== Danio rerio si:dkey-222f2.1 Keratin, type II cytoskeletal 8 isoform X2 ==

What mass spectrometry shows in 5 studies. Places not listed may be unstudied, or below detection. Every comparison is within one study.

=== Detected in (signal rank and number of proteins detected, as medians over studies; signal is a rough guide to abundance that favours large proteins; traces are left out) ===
PAC2 cells: no. 220 of 6400 (1 study)
larva: no. 1100 of 6000 (1 study)
larval trunk: no. 1500 of 5700 (1 study)
embryo: no. 1400 of 4600 (2 studies, 870 to 2000)

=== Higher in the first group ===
day 28 (late stationary phase) vs day 4 (early exponential phase) [zebrafish PAC2 embryonic cell line cultured cells]: 1.6× (n=3)

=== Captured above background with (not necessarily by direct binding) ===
AHA-labeled (4 mM, 48 h) vs unlabeled control [BONCAT (DBCO-agarose click) pull-downs from whole zebrafish larvae]: 5.6× (n=3)